== Oryza sativa Os05g0277500 (Germin-like protein 5-1) ==

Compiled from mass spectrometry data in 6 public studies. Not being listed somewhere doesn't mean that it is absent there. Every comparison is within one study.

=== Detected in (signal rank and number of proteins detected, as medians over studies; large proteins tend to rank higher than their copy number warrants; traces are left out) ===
* shoot | rank 1400 of 4300 (1 study)
* shoot (Oryza sativa with Rhizoctonia solani) | rank 1500 of 4300 (1 study)
* leaf | rank 1900 of 6200 (5 studies, 760 to 3500)
* seed | rank 2300 of 6000 (1 study)